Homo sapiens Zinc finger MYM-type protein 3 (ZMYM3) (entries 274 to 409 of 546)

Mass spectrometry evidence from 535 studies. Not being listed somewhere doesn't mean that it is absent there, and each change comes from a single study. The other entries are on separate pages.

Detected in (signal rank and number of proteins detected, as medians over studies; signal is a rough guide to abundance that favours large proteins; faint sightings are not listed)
- MCF10A cells	rank 4000 of 6400 (2 studies, 3300 to 4700)
- SK-MEL-2 cells	rank 4500 of 8000 (1 study)
- SK-MEL-147 cells	rank 4500 of 8000 (1 study)
- MFM223 and MDA-MB-231 cells	rank 4200 of 6900 (1 study)
- HFFF-TERT fibroblasts (Homo sapiens with Human betaherpesvirus 5)	rank 4000 of 6200 (1 study)
- MV4-11 cells	rank 4300 of 7400 (3 studies, 2100 to 4400)
- HaCaT cells	rank 4600 of 8400 (3 studies, 3700 to 4800)
- AML blasts	rank 3800 of 5800 (2 studies, 3300 to 4400)
- midbrain organoids	rank 4000 of 6300 (1 study)
- SaOS-2 cells	rank 4200 of 7000 (1 study)
- iPSC-derived astrocytes	rank 4000 of 6100 (2 studies, 3400 to 4500)
- BT-474 cells	rank 4000 of 6100 (3 studies, 2500 to 4700)
- colorectal cancer organoids	rank 4000 of 6200 (1 study)
- KM12SM cells	rank 4200 of 6700 (1 study)
- A431 cells	rank 4600 of 8000 (2 studies, 4200 to 4900)
- SU.86.86 cells	rank 4500 of 7900 (1 study)
- cortical organoids	rank 4000 of 6100 (1 study)
- A549 cells (Homo sapiens with Human adenovirus C serotype 5)	rank 3900 of 5600 (1 study)
- CD8+ CAR-T cells	rank 4200 of 6400 (1 study)
- cultured breast cell line	rank 4400 of 6900 (1 study)
- giant cell tumor of bone cells	rank 4400 of 7000 (1 study)
- NCI-H1568 cells	rank 4400 of 7200 (1 study)
- melanoma cells	rank 4600 of 7400 (1 study)
- MelJuSo cells	rank 4300 of 6700 (1 study)
- LPS141 cells	rank 4300 of 6600 (1 study)
- IMR-90 cells	rank 5100 of 8500 (1 study)
- aortic endothelial cells	rank 5100 of 8600 (1 study)
- HUVEC	rank 5300 of 8900 (2 studies, 4700 to 5800)
- brain endothelial cells	rank 5200 of 8500 (1 study)
- BLM cells	rank 5000 of 7700 (1 study)
- iPSC-derived dopaminergic neurons	rank 5300 of 8800 (1 study)
- WM239A cells	rank 4900 of 7200 (1 study)
- lung endothelial cells	rank 5300 of 8500 (1 study)
- kidney endothelial cells	rank 5300 of 8500 (1 study)
- U-87 MG cells	rank 5100 of 7900 (2 studies, 5000 to 5300)
- prostate cancer cells	rank 5400 of 8400 (2 studies, 4200 to 6500)
- cardiac endothelial cells	rank 5500 of 8400 (1 study)
- liver endothelial cells	rank 5600 of 8400 (1 study)
- SW1463 cells	rank 5700 of 8600 (1 study)
- head and neck squamous cell carcinoma tumor	rank 6200 of 9200 (1 study)

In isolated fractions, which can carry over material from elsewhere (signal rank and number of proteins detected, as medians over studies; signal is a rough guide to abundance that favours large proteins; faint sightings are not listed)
- Huh7 cells, nucleus	rank 400 of 4200 (1 study)
- KBM-7 cells, chromatin	rank 410 of 3200 (1 study)
- HEK293 cells, chromatin	rank 620 of 4500 (1 study)
- HCT116 cells, nucleus	rank 740 of 2700 (1 study)
- HEK293F cells, nucleus	rank 1100 of 5100 (1 study)
- naive pluripotent stem cells, chromatin	rank 1600 of 5600 (1 study)

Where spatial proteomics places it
- nucleus	NCI-H1975 cells, NCI-H2009 cells, U2OS cells, HEK293 cells, SGBS preadipocytes
- nucleus, including speckles	NCI-H322 cells, U251 cells

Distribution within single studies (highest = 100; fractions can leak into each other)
- HCC1187 cells 100, HCC1569 cells 89, MCF7 cells 80, HCC70 cells 75, down to SK-BR-3 cells 55
- MCF7 cells 100, HCC1143 cells 93, CAL-51 cells 85, T47D cells 64, down to SUM149PT cells 51
- HCC2157 cells 100, MDA-MB-453 cells 90, BT-549 cells 71, HCC1599 cells 69, down to MDA-MB-231 cells 52
- embryoid bodies 100, induced pluripotent stem cells 62, foreskin fibroblasts 28
- induced pluripotent stem cells 100, HT-29 cells 47, RKO cells 32
- embryonic stem cells 100, embryoid bodies 81, foreskin fibroblasts 49
- REH cells cell surface 100, RS4;11 cells cell surface 80, TOM-1 cells cell surface 56, SEM cells cell surface 55, down to BV-173 cells cell surface 30
- Kasumi-1 cells 100, KG-1 cells 80, HL-60 cells 79, UT-7 cells 78, down to MM1 cells 28
- ALL-PO cells 100, P12-ICHIKAWA cells 95, Kasumi-10 cells 87, RPMI-8402 cells 87, down to TALL-104 cells 28
- KYSE-270 cells 100, TT cells 51, COR-L24 cells 43, SU.86.86 cells 23
- induced pluripotent stem cells 100, iPSC-derived endothelial cells 12
- U2OS cells 100, HEK293T cells 64, HCT116 cells 61, RPE1 cells 50
- Huh7 cells 100, Hep3B cells 81, SNU-182 cells 79, PH5CH hepatocytes 78, down to SNU-387 cells 19
- NCI-H2030 cells 100, NCI-H1975 cells 59, MCF7 cells 50, SK-MEL-2 cells 42, down to LPS141 cells 27
- MIA PaCa-2 cells 100, AsPC-1 cells 35, PANC-1 cells 31, SW1990 cells 22, down to HPAC cells 14
- MCF7 cells 100, HEK293 cells 86, A549 cells 72, Jurkat cells 68, down to LNCaP cells 1
- Huh7 cells 100, Hep3B cells 82, SNU-182 cells 80, PH5CH cells 79, down to SNU-387 cells 18
- fractions of neural stem cells: nucleus 100, whole 33, cytosol 25

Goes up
- 3D culture vs 2D culture — human C3A hepatocellular carcinoma cells — 2.2-fold (n=3)
- STBD1 siRNA knockdown vs control siRNA — human clear cell renal cell carcinoma (ccRCC) cell line cells — 1.6-fold (n=3)
- embryoid bodies vs iPSCs — embryoid bodies differentiated from human hi12 iPSCs vs human hi12 induced pluripotent stem cells — 1.5-fold (n=3)
- MRPS27 knockout vs wild type — human HEK293 cells — 1.6-fold (n=4)
- cPDS vs untreated — human HEK293T cells — 1.5-fold (n=5)
- 25 µM mitragynine (24 h) vs DMSO vehicle — human HT-29 colorectal adenocarcinoma cells — 2.3-fold (n=5)
- 50 µM mitragynine (24 h) vs DMSO vehicle — human HT-29 colorectal adenocarcinoma cells — 2.1-fold (n=5)
- day 11 of differentiation vs day 0 iPSCs — human Ff-I01 iPSCs differentiated into hepatocyte-like cells in 2D culture — 1.4-fold (n=3)
- hepatocellular carcinoma tumor vs adjacent non-tumor tissue — liver tissue from patients with hepatocellular carcinoma — 2.4-fold (n=124)
- large cell neuroendocrine carcinoma vs adenocarcinoma — early-stage non-small cell lung cancer tumours — 1.4-fold (n=10)
- oxaliplatin vs untreated, both with scramble siRNA — human SW620 colorectal cancer cells — 9.4-fold (n=3)
- MVA infection (12 h) vs mock-infected (12 h) — PMA-differentiated human THP-1 macrophages — 1.4-fold (n=2)
- MVA infection with cytosine arabinoside (12 h) vs mock-infected (12 h) — PMA-differentiated human THP-1 macrophages — 1.4-fold (n=2)
- 32 °C vs 37 °C in CPSF6 knockdown cells — human U-2 OS osteosarcoma cells — 1.5-fold (n=4)

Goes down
- long-term zinc treatment vs untreated — human 22Rv1 prostate cancer cells — 2.4-fold (n=3)
- PeS-9 (4 µM, 48 h) vs DMSO vehicle — human 22Rv1 prostate cancer cells — 2.8-fold (n=3)
- EBV infection (2 days) vs uninfected — primary B cells isolated from human peripheral blood and cultured — 1.3-fold (n=3)
- 20 µM E2 vs untreated — human BT474 breast cancer cells — 1.6-fold (n=4)
- SARS-CoV-2 infection (24 h) vs mock — human Calu-3 cells — 1.3-fold (n=3)
- day 70 vs day 0 of differentiation — human cerebral organoids derived from stem cells — 1.3-fold (n=4)
- day 120 vs day 0 of differentiation — human cerebral organoids derived from stem cells — 1.4-fold (n=4)
- differentiated cells vs stem cells — differentiated epithelial cells of human colon organoids grown in vitro vs stem cells of human colon organoids grown in vitro — 1.6-fold (n=3)
- interferon gamma (600 ng/ml, 48 h) vs DMSO vehicle control — colorectal cancer patient-derived organoid cells expanded in culture — 1.8-fold (n=3)
- cortical organoids (IDMA medium) vs undifferentiated iPSCs — 10-week cortical organoids differentiated from human induced pluripotent stem cells vs human induced pluripotent stem cells (UCLiOO017-A-1 line) — 1.7-fold (n=3)
- cortical organoids (BrainPhys medium) vs undifferentiated iPSCs — 10-week cortical organoids differentiated from human induced pluripotent stem cells vs human induced pluripotent stem cells (UCLiOO017-A-1 line) — 2.8-fold (n=3)
- covalent PIN1 inhibitor CL41 vs DMSO — cultured human cells — 2.1-fold (n=2)
- covalent PIN1 inhibitor CL71 vs DMSO — cultured human cells — 1.6-fold (n=2)
- covalent PIN1 inhibitor CL74 vs DMSO — cultured human cells — 1.3-fold (n=2)
- menadione vs untreated — human DU145 prostate cancer cells — 1.9-fold (n=4)
- doxycycline-induced EWSR1-FLI1 knockdown vs untreated — human EW-7 Ewing sarcoma cells with doxycycline-inducible EWSR1-FLI1 shRNA — 1.6-fold (n=3)
- HSV-1 infection 36 h vs 0 h — human gingival fibroblasts cultured in vitro — 1.8-fold (n=3)
- HSV-1 infection 48 h vs 0 h — human gingival fibroblasts cultured in vitro — 2.4-fold (n=3)
- HSV-1 infection 72 h vs 0 h — human gingival fibroblasts cultured in vitro — 1.9-fold (n=3)
- 5 µM FRB44 vs untreated — patient-derived GNS166 glioma stem cells cultured as adherent neural stem cell cultures — 1.6-fold (n=4)
- 5 µM FRB56 vs untreated — patient-derived GNS166 glioma stem cells cultured as adherent neural stem cell cultures — 1.8-fold (n=4)
- auxin-induced UPF1 depletion (24 h) vs DMSO — human HCT116 cells with auxin-inducible degron-tagged UPF1 — 1.8-fold (n=4)
- chronic heat stress 39 °C for 1 day vs 37 °C, Hsp90α knockout — human HEK293T cells — 2-fold (n=3)
- chronic heat stress 39 °C for 4 days vs 37 °C, Hsp90α knockout — human HEK293T cells — 1.6-fold (n=3)
- chronic heat stress 39 °C for 1 day vs 37 °C, Hsp90β knockout — human HEK293T cells — 1.7-fold (n=3)
- NDUFA8 knockout vs wild type — human HEK293T cells — 1.6-fold (n=3)
- MG132 vs DMSO in complete medium — human HEK293T cells — 2-fold (n=4)
- MG132 vs DMSO in cysteine-free medium — human HEK293T cells — 2-fold (n=4)
- 14 days on 3D PDMS scaffolds vs day 0 — CD34-positive hematopoietic stem cells from mobilized peripheral blood of healthy donors, expanded in vitro — 1.5-fold (n=4)
- NCGC-6782 (1 µM, 24 h) vs DMSO — human HT-1080 cells — 2.2-fold (n=4)
- PHD2 and GSTP1 double knockout vs control — human HT29 colorectal cancer cells — 1.5-fold (n=3)
- Zika virus infection vs mock, in empty-vector control cells — human Huh7.5 hepatoma cells transduced with lentivirus — 2.9-fold (n=4)
- dengue virus 2 infection vs mock, in empty-vector control cells — human Huh7.5 hepatoma cells transduced with lentivirus — 2.3-fold (n=5)
- replicative senescent vs proliferative, both ATP-supplemented — NP-40-insoluble fraction of human IMR90 lung fibroblasts — 1.6-fold (n=4)
- Inflachromene (5 days) vs untreated — proliferative early-passage human IMR90 lung fibroblasts — 2.1-fold (n=3)
- DMAG-17 (3 days) vs untreated — proliferative early-passage human IMR90 lung fibroblasts — 2.1-fold (n=3)
- serum starvation (0.01% FBS, 1 day) vs complete medium — proliferative early-passage human IMR90 lung fibroblasts — 1.6-fold (n=3)
- hydrogen peroxide (2 h, lysed 24 h later) vs untreated — proliferative early-passage human IMR90 lung fibroblasts — 1.5-fold (n=3)
- induced hepatocytes vs iPSCs, both control — induced hepatocytes differentiated from human iPSCs in culture vs human induced pluripotent stem cells — 1.8-fold (n=5)
- Ngn2-induced neurons (18 days) vs hiPSCs — human hiPSC-derived Ngn2-induced neurons vs human hiPSCs — 2.3-fold (n=2)
- day 2 vs day 0 of neuronal differentiation — H9 human embryonic stem cells differentiating into induced neurons by NGN2 induction — 1.5-fold (n=2)
- day 4 vs day 0 of neuronal differentiation — H9 human embryonic stem cells differentiating into induced neurons by NGN2 induction — 1.3-fold (n=2)
- day 6 vs day 0 of neuronal differentiation — H9 human embryonic stem cells differentiating into induced neurons by NGN2 induction — 1.4-fold (n=2)
- day 8 vs day 0 of neuronal differentiation — H9 human embryonic stem cells differentiating into induced neurons by NGN2 induction — 1.8-fold (n=2); this study has 2 more such comparisons
- day 7 of neuronal induction vs undifferentiated iPSCs — human iPSC-derived cells carrying doxycycline-inducible NGN2, cultured feeder-free — 1.8-fold (n=3)
- day 14 of neuronal induction vs undifferentiated iPSCs — human iPSC-derived cells carrying doxycycline-inducible NGN2, cultured feeder-free — 1.5-fold (n=3)
- iPSC-derived endothelial cells (day 21) vs undifferentiated iPSCs — human iPSC-derived endothelial cells vs human induced pluripotent stem cells — 8.2-fold (n=3)
- day 17 of differentiation vs day 0 — human induced pluripotent stem cells differentiated into keratinocytes in culture — 2.7-fold (n=5)
- day 7 of neuronal differentiation vs undifferentiated iPSCs — human KOLF2.1J iPSCs differentiated into neurons in culture — 1.6-fold (n=5)
- day 10 of neuronal differentiation vs undifferentiated iPSCs — human KOLF2.1J iPSCs differentiated into neurons in culture — 1.9-fold (n=5)
- day 14 of neuronal differentiation vs undifferentiated iPSCs — human KOLF2.1J iPSCs differentiated into neurons in culture — 2.2-fold (n=5)
- day 21 of neuronal differentiation vs undifferentiated iPSCs — human KOLF2.1J iPSCs differentiated into neurons in culture — 2.1-fold (n=5)
- day 28 of neuronal differentiation vs undifferentiated iPSCs — human KOLF2.1J iPSCs differentiated into neurons in culture — 2.4-fold (n=5)
- day 17 of differentiation vs day 0 iPSCs — human Ff-I01 iPSCs differentiated into hepatocyte-like cells in 2D culture — 2-fold (n=2)
- day 21 of differentiation vs day 0 iPSCs — human Ff-I01 iPSCs differentiated into hepatocyte-like cells in 2D culture — 2.8-fold (n=3)
- apical-out suspension culture vs Matrigel culture, both in differentiation medium for 6 days — human jejunal enteroids derived from adult stem cells — 6.2-fold (n=4)